== HexCer 18:1;O2/25:1 ==

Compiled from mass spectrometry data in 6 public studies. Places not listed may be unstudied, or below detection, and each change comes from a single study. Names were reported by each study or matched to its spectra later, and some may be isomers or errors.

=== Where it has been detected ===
* bone (Homo sapiens) — 1 study
* superior frontal white matter (Homo sapiens) — 1 study
* superior parietal white matter (Homo sapiens) — 1 study
* hippocampus (Homo sapiens) — 1 study
* MIA PaCa-2 cells (Homo sapiens) — 1 study
* dorsolateral prefrontal cortex (Homo sapiens) — 1 study
* liver (Mus musculus) — 1 study
* brain (Mus musculus) — 1 study